A0A0D9SCR9 Large ribosomal subunit protein eL31, Chlorocebus sabaeus

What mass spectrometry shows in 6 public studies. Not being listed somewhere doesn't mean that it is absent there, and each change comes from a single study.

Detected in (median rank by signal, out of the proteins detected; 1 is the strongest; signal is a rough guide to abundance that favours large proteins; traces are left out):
COS-7 cells — rank 26 of 7900 (1 study)
Vero E6 cells (Chlorocebus sabaeus with Severe acute respiratory syndrome coronavirus 2) — rank 350 of 4300 (5 studies, 280 to 1000)
Vero E6 cells — rank 820 of 5100 (2 studies, 580 to 1100)